**Rhodotorula toruloides RHTO_03291 – Uncharacterized protein**

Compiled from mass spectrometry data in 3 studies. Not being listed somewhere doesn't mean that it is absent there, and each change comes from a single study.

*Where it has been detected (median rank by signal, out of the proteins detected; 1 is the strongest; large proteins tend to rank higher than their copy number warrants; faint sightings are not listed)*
  cultured cells | #360 of 2800 (3 studies, 300 to 1200)

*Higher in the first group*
  120 h stationary phase vs 48 h exponential phase, in Rhodotorula toruloides cells grown on xylose in batch bioreactors: 2.3-fold (n=3)
  168 h late stationary phase vs 48 h exponential phase, in Rhodotorula toruloides cells grown on xylose in batch bioreactors: 2.9-fold (n=3)